Gluconacetobacter diazotrophicus GDI0739 DUF2272 domain-containing protein

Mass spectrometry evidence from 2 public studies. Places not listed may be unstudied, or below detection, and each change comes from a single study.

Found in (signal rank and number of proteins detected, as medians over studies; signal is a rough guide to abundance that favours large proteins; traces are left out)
cultured cells  rank 380 of 690 (1 study)

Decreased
2.5 mM CoCl2 vs untreated — Gluconacetobacter diazotrophicus PAL5 cells grown to exponential phase — 1.5× (n=3)
3.5 mM zinc chloride (12 h) vs untreated — Gluconacetobacter diazotrophicus PAL5 cell cultures — 2.9× (n=3)